Proteins co-immunoprecipitated with the GABAA receptor α5 subunit from mouse olfactory bulb

Complexes containing the α5 subunit of the GABAA receptor were pulled down from detergent-solubilized mouse olfactory bulb. α5 receptors are best known for mediating tonic inhibition outside synapses, but they also occur at synapses. A pull-down of the AMPA receptor subunits Gria2/3 from the same tissue serves as the control.

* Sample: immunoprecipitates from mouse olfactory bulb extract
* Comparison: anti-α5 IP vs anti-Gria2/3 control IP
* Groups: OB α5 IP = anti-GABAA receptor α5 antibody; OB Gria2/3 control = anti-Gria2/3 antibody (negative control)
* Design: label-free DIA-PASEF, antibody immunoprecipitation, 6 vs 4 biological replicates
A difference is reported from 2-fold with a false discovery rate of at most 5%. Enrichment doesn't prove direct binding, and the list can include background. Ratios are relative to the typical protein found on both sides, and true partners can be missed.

Of 2631 proteins tested, 28 were enriched.

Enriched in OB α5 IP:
* Gabra5 Gamma-aminobutyric acid receptor subunit alpha-5 [140×]
* Gabrb3 Gamma-aminobutyric acid receptor subunit beta-3 [35×]
* Plcl1 Inactive phospholipase C-like protein 1 [34×]
* Plcl2 Inactive phospholipase C-like protein 2 [26×]
* Acap2 Arf-GAP with coiled-coil, ANK repeat and PH domain-containing protein 2 [20×]
* Gabra3 Gamma-aminobutyric acid receptor subunit alpha-3 [20×]
* Gphn Gephyrin [17×]
* Gabrg2 Gamma-aminobutyric acid receptor subunit gamma-2 [16×]
* Gabra4 Gamma-aminobutyric acid receptor subunit alpha-4 [14×]
* Gabrd Gamma-aminobutyric acid receptor subunit delta [13×]
* Nlgn3 Neuroligin-3 [12×]
* Map6 Microtubule-associated protein 6 [11×]
* Nlgn2 Neuroligin-2 [8.5×]
* Nup155 Nuclear pore complex protein Nup155 [7.6×]
* Arhgap5 Rho GTPase-activating protein 5 [6.3×]
* Gabrb1 Gamma-aminobutyric acid receptor subunit beta-1 [5.4×]
* Gabrb2 Gamma-aminobutyric acid receptor subunit beta-2 [5×]
* Pak6 Serine/threonine-protein kinase PAK 6 [4.7×]
* Gabra1 Gamma-aminobutyric acid receptor subunit alpha-1 [4.6×]
* Uhrf1bp1 Chorein_N domain-containing protein [4×]
* Nlgn4l Neuroligin 4-like [3.5×]
* Mlf2 Myeloid leukemia factor 2 [3.4×]
* Kazn Kazrin [3.3×]
* Rasa3 Ras GTPase-activating protein 3 [3.2×]
* P01665 Ig kappa chain V-III region PC 7043 [2.7×]
* Camkv CaM kinase-like vesicle-associated protein [2×]
* Vps28 Vacuolar protein sorting-associated protein 28 homolog [2×]
* Ric8b Chaperone Ric-8B [2×]

The co-purified proteins include β3, α3, γ2 and δ subunits, the receptor-binding PRIP proteins Plcl1 and Plcl2, and gephyrin, the inhibitory synapse scaffold. The presence of δ, a subunit typical of extrasynaptic receptors, alongside gephyrin suggests a mix of receptor populations. α1 is enriched much less strongly than β3 or α3.